Title: CTHT_0070220, Putative transcriptional repressor protein, Chaetomium thermophilum

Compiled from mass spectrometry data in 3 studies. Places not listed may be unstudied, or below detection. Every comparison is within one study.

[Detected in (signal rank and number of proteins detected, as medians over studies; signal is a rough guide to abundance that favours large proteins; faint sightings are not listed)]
• mycelium | rank 390 of 3700 (1 study)
• cultured cells | rank 570 of 5000 (1 study)

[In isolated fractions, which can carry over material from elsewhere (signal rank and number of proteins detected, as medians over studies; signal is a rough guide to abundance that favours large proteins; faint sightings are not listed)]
• cultured cells, high-molecular-weight SEC fractions | rank 180 of 3000 (1 study)